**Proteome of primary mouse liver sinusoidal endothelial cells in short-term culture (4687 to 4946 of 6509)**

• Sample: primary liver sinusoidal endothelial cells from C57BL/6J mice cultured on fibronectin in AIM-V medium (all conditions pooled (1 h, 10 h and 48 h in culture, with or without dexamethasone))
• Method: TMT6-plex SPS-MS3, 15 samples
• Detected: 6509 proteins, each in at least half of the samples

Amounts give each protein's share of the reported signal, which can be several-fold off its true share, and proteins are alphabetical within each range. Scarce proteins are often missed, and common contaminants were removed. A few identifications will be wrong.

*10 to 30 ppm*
2410004B18Rik; Abcb10; Acad10; Acot13; Acot7; Adcy6; Agxt; Akr1c14; Aldh1a7; Ankrd46.
Atp5mf; Atxn7l3b; Bche; Bcr; Calml4; Cbll1; Cd180; Cd209b; Cd300lg; Cdc26.
Cgnl1; Chchd4; Ciao3; Clns1a; Cmtm7; Cracr2b; Ctdnep1; Ctso; Cyp2c29; Dcaf1.
Dcp1b; Ddx27; Dnah12; Dpm3; Egln1; Elmod2; Etnk1; Exosc5; Fads1; Fam124a.
Fam133b; Foxp1; Gga3; Gle1; Gucy1b1; Hacd2; Hdhd2; Hebp1; Hmg20a; Hsd3b5.
Igkv6-17; Il10rb; Ing1; Ints7; Isca1; Itgam; Jmjd6; Kcmf1; Kifap3; Krit1.
Lig3; Lrrc25; Macf1; Mad2l1; Marchf5; Mcfd2; Med16; Mettl13; Micall1; Mlycd.
Mrpl13; Mrpl27; Mrps17; Mrrf; N4bp1; Nacc1; Ndfip2; Nemp1; Nfat5; Nfrkb.
Nrm; Nudt19; Otud6b; Oxa1l; P2ry1; Pam16; Pcf11; Pdcl; Pef1; Phf14.
Phip; Plaur; Plekho1; Pnisr; Polr1c; Ppp4r3b; Prkcq; Prpf39; Prune1; Pus1.
Pwp1; Uncharacterized protein KIAA1143 homolog (Q8K039); UPF0449 protein C19orf25 homolog (Q9D7E4); Rab34; Rbfox2/Rbfox1; Rcl1; Retreg2; Rint1; Rnaseh2b; Rnf181.
S100a1; S100a9; Saal1; Sbno1; Scamp4; Senp3; Serpina1b; Serpinc1; Sgms1; Slain2.
Slc11a2; Slc35a1; Smurf2; Snx30; Sos1; Spast; Spg7; Srbd1; Stn1; Syngr2.
Sys1; Tbc1d20; Tcn2; Thtpa; Tiam1; Tmc6; Tmem168; Tmem88; Tnrc6b; Tomm22.
Trmt1; Tspan4; Tyk2; Ubl7; Wwtr1; Zc3hc1; Zdhhc17; Zfand2b; Zfx; Znf652.

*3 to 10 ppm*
Aaas; Accs; Adss1; Alcam; Atf7; Baz1a; Bloc1s1; Bltp2; Bnip2; Bok; C1qb; Caap1; Capn7; Cd200r1; Cers5.
Ces1c; Ces2c; Chd8; Clasrp; Cxcl2; Daglb; Dennd5a; Dnajb5; Eif4e2; Emc10; Ercc4; Fabp7; Fig4; Gdap2; Gpalpp1.
Grsf1; Habp2; Hmgcs1; Hsd17b2; Hspbp1; Ifit3b; Ints2; Ints6; Ints9; Klhl36; Kri1; Lhfpl3; Lpar6; Lpin2; Lrrc8d.
Ly96; Maip1; Med8; Mfn2; Mpc2; Mtmr10; Naa12; Ndufaf4; Nedd1; Nexn; Nin; Nipsnap1; Nmt2; Nol11; Ig kappa chain V-V region L6 (P01638).
Paox; Pcbd1; Pde6d; Pdpr; Pigr; Pkd2; Pole3; Ppox; Prkg1; Psmg2; Ptdss1; Pym1; Qtrt1; R3hcc1l; Rhbdf1.
Rmdn2; Rnf2; Rps6kb1; Rsrc1; Selenow; Sil1; Slc16a3; Slc2a13; Slc9a7; Slirp; Smug1; Spns2; Srcap; St3gal6; Surf1.
Taf7; Tamm41; Terf2ip; Tgfb1; Tgfb1i1; Tha1; Tnfaip2; Tnip2; Tpm2; Traf6; Tram2; Tspan31; Tubgcp2; Txn2; Urah.
Usp54; Utp11; Vars2; Wiz; Zc2hc1a.